# IL-17 receptor complex composition in mouse ST2 cells after IL-17 stimulation versus post-lysis ligand control

Mouse ST2 bone-marrow stromal cells were stimulated for 15 minutes with a Strep- and FLAG-tagged IL-17A. The receptor complex was then captured by sequential anti-FLAG and Strep-Tactin purification. In the control, the same tagged ligand was added only after the cells were lysed, so signalling proteins recruited in living cells are missing. IL-17 signals through IL-17RA and IL-17RC, which recruit the adaptor ACT1 (Traf3ip2) and the ubiquitin ligase TRAF6.

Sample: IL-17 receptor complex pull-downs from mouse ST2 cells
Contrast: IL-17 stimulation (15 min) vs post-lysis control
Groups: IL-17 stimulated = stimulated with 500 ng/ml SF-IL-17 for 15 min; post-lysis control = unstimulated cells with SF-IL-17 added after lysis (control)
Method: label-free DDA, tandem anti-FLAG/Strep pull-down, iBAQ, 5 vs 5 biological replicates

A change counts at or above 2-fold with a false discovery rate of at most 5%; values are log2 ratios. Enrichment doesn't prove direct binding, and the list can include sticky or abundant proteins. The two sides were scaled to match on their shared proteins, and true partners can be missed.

Of 439 proteins compared, 15 were enriched.

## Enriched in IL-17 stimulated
symbol,protein_name,log2_fold_change
Fbxw11,F-box/WD repeat-containing protein 11,+4.6
Skp1,S-phase kinase-associated protein 1,+2.6

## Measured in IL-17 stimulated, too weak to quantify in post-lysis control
gene,protein,replicates_detected
Traf3ip2,E3 ubiquitin ligase TRAF3IP2,5/5
Tbk1,Serine/threonine-protein kinase TBK1,5/5
Tank,TRAF family member-associated NF-kappa-B activator,5/5
Tnip1,TNFAIP3-interacting protein 1,5/5
Cmtm4,CKLF-like MARVEL transmembrane domain-containing protein 4,4/5
Il17rc,Interleukin-17 receptor C,5/5
Ikbke,Inhibitor of nuclear factor kappa-B kinase subunit epsilon,5/5
Azi2,5-azacytidine-induced protein 2,5/5
Tnfaip3,Tumor necrosis factor alpha-induced protein 3,5/5
Ikbkg,NF-kappa-B essential modulator,5/5
Cul1,Cullin-1,5/5
Traf6,TNF receptor-associated factor 6,5/5
Tax1bp1,Tax1-binding protein 1 homolog,5/5

Recruited proteins include the adaptor ACT1 (Traf3ip2), TRAF6, NEMO (Ikbkg), and the kinases TBK1 and IKKε together with their adaptors TANK and AZI2. The negative regulators A20 (Tnfaip3) and ABIN1 (Tnip1) also appear, as do parts of an SCF ubiquitin ligase (Cul1, Skp1 and the β-TrCP paralogue Fbxw11). IL-17RC is seen only after stimulation, consistent with it joining the ligand–IL-17RA pair in intact cells rather than binding the ligand directly.